== Human HEK293 cells expressing mitochondria-stalling ATP5MG-tFT versus a cytosolic ILE-Deg-tFT timer fusion ==

Both cell lines carry a tetracycline-inducible tandem fluorescent timer (mCherry plus superfolder GFP) at the same Flp-In site. In one line the timer is fused to the ATP synthase subunit ATP5MG, so it is sent to mitochondria and stalls in the outer-membrane translocase. In the other line the timer is a cytosolic, degron-tagged version. Comparing the two separates the effects of a clogged translocase from those of simply making a fluorescent fusion protein.

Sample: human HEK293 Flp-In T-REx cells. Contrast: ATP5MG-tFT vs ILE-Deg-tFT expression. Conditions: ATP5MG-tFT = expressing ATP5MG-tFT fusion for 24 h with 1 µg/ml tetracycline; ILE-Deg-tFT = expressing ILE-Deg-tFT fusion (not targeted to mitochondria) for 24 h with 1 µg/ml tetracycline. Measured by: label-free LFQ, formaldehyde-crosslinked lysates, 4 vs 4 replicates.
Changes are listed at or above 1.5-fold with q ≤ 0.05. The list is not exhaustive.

Of 3058 proteins tested, 63 were higher and 107 lower in “ATP5MG-tFT” than in “ILE-Deg-tFT”.

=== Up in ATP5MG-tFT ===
{"gene name": "CBS", "fold": "10×", "same direction in": "4/4", "q": 0.004}
{"gene name": "DNPEP", "fold": "3.8×", "same direction in": "4/4", "q": 0.001}
{"gene name": "TRIM4", "fold": "3.5×", "same direction in": "4/4", "q": 0.001}
{"gene name": "MSN", "fold": "2.5×", "same direction in": "4/4", "q": 0.001}
{"gene name": "PCK2", "fold": "2.4×", "same direction in": "4/4", "q": 0.0009}
{"gene name": "FKBP10", "fold": "2.4×", "same direction in": "4/4", "q": 0.02}
{"gene name": "CERS1", "fold": "2.3×", "same direction in": "4/4", "q": 0.001}
{"gene name": "GLDC", "fold": "2.2×", "same direction in": "4/4", "q": 0.02}
{"gene name": "CDC42EP1", "fold": "2.2×", "same direction in": "4/4", "q": 0.006}
{"gene name": "SQLE", "fold": "2.2×", "same direction in": "4/4", "q": 0.03}
{"gene name": "PSAT1", "fold": "2.1×", "same direction in": "4/4", "q": 0.002}
{"gene name": "DPYSL3", "fold": "2×", "same direction in": "4/4", "q": 0.0004}
{"gene name": "EFNB1", "fold": "2×", "same direction in": "4/4", "q": 0.002}
{"gene name": "DHRS4/DHRS4L2", "fold": "2×", "same direction in": "4/4", "q": 0.02}
{"gene name": "ACADSB", "fold": "1.9×", "same direction in": "4/4", "q": 0.006}
{"gene name": "TOP2A", "fold": "1.9×", "same direction in": "4/4", "q": 0.04}
{"gene name": "ZYX", "fold": "1.9×", "same direction in": "4/4", "q": 0.001}
{"gene name": "MCTS1/MCTS2", "fold": "1.9×", "same direction in": "4/4", "q": 0.03}
{"gene name": "IDH1", "fold": "1.9×", "same direction in": "4/4", "q": 0.01}
{"gene name": "ASS1", "fold": "1.8×", "same direction in": "4/4", "q": 0.009}
{"gene name": "CNDP2", "fold": "1.8×", "same direction in": "4/4", "q": 0.002}
{"gene name": "PLXNB2", "fold": "1.8×", "same direction in": "4/4", "q": 0.009}
{"gene name": "PTK7", "fold": "1.8×", "same direction in": "4/4", "q": 0.009}
{"gene name": "SUCLG2", "fold": "1.8×", "same direction in": "4/4", "q": 0.02}
{"gene name": "TRIM65", "fold": "1.8×", "same direction in": "2/2", "q": 0.05}
{"gene name": "PPP2R1B", "fold": "1.8×", "same direction in": "4/4", "q": 0.004}
{"gene name": "GNA13", "fold": "1.7×", "same direction in": "4/4", "q": 0.009}
{"gene name": "ASNS", "fold": "1.7×", "same direction in": "4/4", "q": 0.0009}
{"gene name": "ABRAXAS2", "fold": "1.7×", "same direction in": "4/4", "q": 0.02}
{"gene name": "NDUFA6", "fold": "1.7×", "same direction in": "4/4", "q": 0.02}
{"gene name": "PAK2", "fold": "1.7×", "same direction in": "4/4", "q": 0.006}
{"gene name": "TRIP6", "fold": "1.7×", "same direction in": "4/4", "q": 0.005}
{"gene name": "PEX1", "fold": "1.7×", "same direction in": "3/3", "q": 0.05}
{"gene name": "MGMT", "fold": "1.7×", "same direction in": "4/4", "q": 0.05}
{"gene name": "BAG3", "fold": "1.6×", "same direction in": "4/4", "q": 0.02}
{"gene name": "GMPPB", "fold": "1.6×", "same direction in": "4/4", "q": 0.03}
{"gene name": "CTNNB1", "fold": "1.6×", "same direction in": "4/4", "q": 0.004}
{"gene name": "RPL29", "fold": "1.6×", "same direction in": "4/4", "q": 0.002}
{"gene name": "CD47", "fold": "1.6×", "same direction in": "3/3", "q": 0.01}
{"gene name": "GSTK1", "fold": "1.6×", "same direction in": "4/4", "q": 0.005}
{"gene name": "CYBA", "fold": "1.6×", "same direction in": "4/4", "q": 0.02}
{"gene name": "PSPH", "fold": "1.6×", "same direction in": "4/4", "q": 0.002}
{"gene name": "RTCA", "fold": "1.6×", "same direction in": "4/4", "q": 0.007}
{"gene name": "ZNRD2", "fold": "1.6×", "same direction in": "4/4", "q": 0.04}
{"gene name": "PHGDH", "fold": "1.6×", "same direction in": "4/4", "q": 0.0007}
{"gene name": "DBN1", "fold": "1.6×", "same direction in": "4/4", "q": 0.02}
{"gene name": "NUDCD3", "fold": "1.6×", "same direction in": "4/4", "q": 0.04}
{"gene name": "HMGCS1", "fold": "1.6×", "same direction in": "4/4", "q": 0.006}
{"gene name": "CKAP4", "fold": "1.5×", "same direction in": "4/4", "q": 0.03}
{"gene name": "BPHL", "fold": "1.5×", "same direction in": "4/4", "q": 0.05}
{"gene name": "AP2M1", "fold": "1.5×", "same direction in": "4/4", "q": 0.04}
{"gene name": "TK1", "fold": "1.5×", "same direction in": "4/4", "q": 0.03}
{"gene name": "B4GAT1", "fold": "1.5×", "same direction in": "4/4", "q": 0.02}
{"gene name": "EMD", "fold": "1.5×", "same direction in": "4/4", "q": 0.001}
{"gene name": "GAA", "fold": "1.5×", "same direction in": "4/4", "q": 0.02}
{"gene name": "INF2", "fold": "1.5×", "same direction in": "4/4", "q": 0.007}
{"gene name": "JAM3", "fold": "1.5×", "same direction in": "4/4", "q": 0.05}
{"gene name": "GLRX3", "fold": "1.5×", "same direction in": "4/4", "q": 0.02}

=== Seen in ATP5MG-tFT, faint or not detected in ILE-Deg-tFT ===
{"gene": "ZNHIT2", "replicates detected": "4/4"}
{"gene": "IGSF8", "replicates detected": "4/4"}
{"gene": "ALDH1L2", "replicates detected": "4/4"}
{"gene": "GSPT2", "replicates detected": "4/4"}
{"gene": "GGA1", "replicates detected": "4/4"}

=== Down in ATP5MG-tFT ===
{"gene name": "PDF", "fold": "3.6×", "same direction in": "4/4", "q": 0.0009}
{"gene name": "SBF1", "fold": "3.1×", "same direction in": "4/4", "q": 0.002}
{"gene name": "TPBG", "fold": "2.5×", "same direction in": "4/4", "q": 0.02}
{"gene name": "NDUFB11", "fold": "2.4×", "same direction in": "4/4", "q": 0.002}
{"gene name": "NUCB1", "fold": "2.3×", "same direction in": "4/4", "q": 0.001}
{"gene name": "MRPL28", "fold": "2.1×", "same direction in": "4/4", "q": 0.006}
{"gene name": "ANXA5", "fold": "2.1×", "same direction in": "4/4", "q": 0.03}
{"gene name": "RNPS1", "fold": "2.1×", "same direction in": "4/4", "q": 0.02}
{"gene name": "MRPL18", "fold": "2.1×", "same direction in": "4/4", "q": 0.002}
{"gene name": "TMED3", "fold": "2×", "same direction in": "4/4", "q": 0.002}
{"gene name": "PCCA", "fold": "2×", "same direction in": "4/4", "q": 0.03}
{"gene name": "NDUFA5", "fold": "2×", "same direction in": "4/4", "q": 0.02}
{"gene name": "HAGH", "fold": "2×", "same direction in": "4/4", "q": 0.0007}
{"gene name": "LAMP1", "fold": "1.9×", "same direction in": "4/4", "q": 0.001}
{"gene name": "COA7", "fold": "1.9×", "same direction in": "4/4", "q": 0.01}
{"gene name": "ENOPH1", "fold": "1.9×", "same direction in": "4/4", "q": 0.002}
{"gene name": "MICU2", "fold": "1.9×", "same direction in": "4/4", "q": 0.01}
{"gene name": "WDFY1", "fold": "1.9×", "same direction in": "4/4", "q": 0.006}
{"gene name": "NPC2", "fold": "1.9×", "same direction in": "4/4", "q": 0.03}
{"gene name": "GSTZ1", "fold": "1.8×", "same direction in": "2/2", "q": 0.02}
{"gene name": "ATP6V0D1", "fold": "1.8×", "same direction in": "4/4", "q": 0.002}
{"gene name": "RAB13", "fold": "1.8×", "same direction in": "4/4", "q": 0.01}
{"gene name": "TIMM17B", "fold": "1.8×", "same direction in": "4/4", "q": 0.03}
{"gene name": "ISOC2", "fold": "1.8×", "same direction in": "4/4", "q": 0.009}
{"gene name": "CYFIP2", "fold": "1.8×", "same direction in": "4/4", "q": 0.007}
{"gene name": "GHITM", "fold": "1.7×", "same direction in": "4/4", "q": 0.03}
{"gene name": "ECI1", "fold": "1.7×", "same direction in": "4/4", "q": 0.03}
{"gene name": "EFL1", "fold": "1.7×", "same direction in": "3/3", "q": 0.04}
{"gene name": "NDUFB1", "fold": "1.7×", "same direction in": "4/4", "q": 0.03}
{"gene name": "EPPK1", "fold": "1.7×", "same direction in": "4/4", "q": 0.0007}
{"gene name": "FAHD1", "fold": "1.7×", "same direction in": "4/4", "q": 0.009}
{"gene name": "MRPL49", "fold": "1.7×", "same direction in": "4/4", "q": 0.01}
{"gene name": "SH3BGRL3", "fold": "1.7×", "same direction in": "4/4", "q": 0.01}
{"gene name": "MTMR14", "fold": "1.7×", "same direction in": "4/4", "q": 0.005}
{"gene name": "NUP188", "fold": "1.7×", "same direction in": "4/4", "q": 0.01}
{"gene name": "ATP5F1D", "fold": "1.7×", "same direction in": "4/4", "q": 0.01}
{"gene name": "MRPL23", "fold": "1.7×", "same direction in": "4/4", "q": 0.008}
{"gene name": "ACYP1", "fold": "1.7×", "same direction in": "4/4", "q": 0.01}
{"gene name": "TMED1", "fold": "1.6×", "same direction in": "4/4", "q": 0.04}
{"gene name": "LASP1", "fold": "1.6×", "same direction in": "4/4", "q": 0.002}
{"gene name": "ATP6V0A1", "fold": "1.6×", "same direction in": "4/4", "q": 0.004}
{"gene name": "JPT2", "fold": "1.6×", "same direction in": "4/4", "q": 0.03}
{"gene name": "MAN2B1", "fold": "1.6×", "same direction in": "4/4", "q": 0.02}
{"gene name": "MRPL24", "fold": "1.6×", "same direction in": "4/4", "q": 0.002}
{"gene name": "NUCKS1", "fold": "1.6×", "same direction in": "4/4", "q": 0.03}
{"gene name": "MRPL48", "fold": "1.6×", "same direction in": "4/4", "q": 0.009}
{"gene name": "NEU1", "fold": "1.6×", "same direction in": "4/4", "q": 0.01}
{"gene name": "ELAC2", "fold": "1.6×", "same direction in": "4/4", "q": 0.004}
{"gene name": "MICU1", "fold": "1.6×", "same direction in": "4/4", "q": 0.03}
{"gene name": "CASP3", "fold": "1.6×", "same direction in": "4/4", "q": 0.03}
{"gene name": "PIGK", "fold": "1.6×", "same direction in": "4/4", "q": 0.01}
{"gene name": "CALM3/CALM2/CALM1", "fold": "1.6×", "same direction in": "4/4", "q": 0.05}
{"gene name": "DLST", "fold": "1.6×", "same direction in": "4/4", "q": 0.002}
{"gene name": "SPRYD4", "fold": "1.6×", "same direction in": "4/4", "q": 0.009}
{"gene name": "YME1L1", "fold": "1.6×", "same direction in": "4/4", "q": 0.006}
{"gene name": "CCDC97", "fold": "1.6×", "same direction in": "4/4", "q": 0.03}
{"gene name": "PLD3", "fold": "1.6×", "same direction in": "4/4", "q": 0.003}
{"gene name": "STRIP1", "fold": "1.6×", "same direction in": "4/4", "q": 0.03}
{"gene name": "MFN2", "fold": "1.6×", "same direction in": "4/4", "q": 0.001}
{"gene name": "POLRMT", "fold": "1.6×", "same direction in": "4/4", "q": 0.03}
{"gene name": "NLE1", "fold": "1.6×", "same direction in": "4/4", "q": 0.02}
{"gene name": "PIGT", "fold": "1.6×", "same direction in": "4/4", "q": 0.007}
{"gene name": "CNN2", "fold": "1.5×", "same direction in": "4/4", "q": 0.04}
{"gene name": "ATAD3A", "fold": "1.5×", "same direction in": "4/4", "q": 0.002}
{"gene name": "OGDH", "fold": "1.5×", "same direction in": "4/4", "q": 0.004}
{"gene name": "PARK7", "fold": "1.5×", "same direction in": "4/4", "q": 0.001}
{"gene name": "ATPAF2", "fold": "1.5×", "same direction in": "3/3", "q": 0.03}
{"gene name": "AGTRAP", "fold": "1.5×", "same direction in": "4/4", "q": 0.04}
{"gene name": "RPLP1", "fold": "1.5×", "same direction in": "3/3", "q": 0.009}
{"gene name": "SLC25A22", "fold": "1.5×", "same direction in": "4/4", "q": 0.03}
{"gene name": "HYPK", "fold": "1.5×", "same direction in": "4/4", "q": 0.02}
{"gene name": "AAMDC", "fold": "1.5×", "same direction in": "4/4", "q": 0.02}
{"gene name": "MRPL47", "fold": "1.5×", "same direction in": "4/4", "q": 0.006}
{"gene name": "ATAD3B", "fold": "1.5×", "same direction in": "4/4", "q": 0.006}
{"gene name": "ETFA", "fold": "1.5×", "same direction in": "4/4", "q": 0.01}
{"gene name": "CSTB", "fold": "1.5×", "same direction in": "4/4", "q": 0.04}
{"gene name": "NDUFB5", "fold": "1.5×", "same direction in": "4/4", "q": 0.006}
{"gene name": "LGMN", "fold": "1.5×", "same direction in": "4/4", "q": 0.04}
{"gene name": "TIMM8B", "fold": "1.5×", "same direction in": "4/4", "q": 0.02}
{"gene name": "CNPY3", "fold": "1.5×", "same direction in": "4/4", "q": 0.03}

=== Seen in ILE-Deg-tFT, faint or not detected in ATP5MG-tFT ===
{"gene": "H1-2", "replicates detected": "4/4"}
{"gene": "TSPAN3", "replicates detected": "4/4"}
{"gene": "TBC1D23", "replicates detected": "4/4"}
{"gene": "NXN", "replicates detected": "4/4"}
{"gene": "TNPO2", "replicates detected": "4/4"}
{"gene": "DERL2", "replicates detected": "4/4"}
{"gene": "FLOT2", "replicates detected": "4/4"}
{"gene": "ASF1A", "replicates detected": "4/4"}
{"gene": "GRN", "replicates detected": "4/4"}
{"gene": "SLIT2", "replicates detected": "4/4"}
{"gene": "SH3BGRL", "replicates detected": "4/4"}
{"gene": "RAB31", "replicates detected": "4/4"}
{"gene": "SEPTIN6", "replicates detected": "4/4"}
{"gene": "FKBP14", "replicates detected": "4/4"}
{"gene": "PTPN2", "replicates detected": "4/4"}
{"gene": "ABAT", "replicates detected": "4/4"}
{"gene": "NOA1", "replicates detected": "4/4"}
{"gene": "NCBP2", "replicates detected": "4/4"}
{"gene": "CLIP1", "replicates detected": "4/4"}
{"gene": "WASHC2C/WASHC2A", "replicates detected": "4/4"}
{"gene": "NUP58", "replicates detected": "4/4"}
{"gene": "SRA1", "replicates detected": "4/4"}
{"gene": "CSTF2T", "replicates detected": "4/4"}
{"gene": "CD2BP2", "replicates detected": "4/4"}
{"gene": "GON7", "replicates detected": "4/4"}
{"gene": "TRAPPC11", "replicates detected": "4/4"}
{"gene": "SLC25A17", "replicates detected": "4/4"}

Enzymes of serine, asparagine and one-carbon metabolism rise with the stalled fusion (PSAT1, PSPH, ASNS, ALDH1L2), together with CBS and PCK2, consistent with an ATF4-type stress response. Lower levels include mitochondrial peptide deformylase, complex I subunits (NDUFB1, NDUFA5, NDUFB11), mitoribosomal proteins and TIMM17B. Several lysosomal proteins (LAMP1, NPC2, NEU1, ATP6V0D1) are also lower.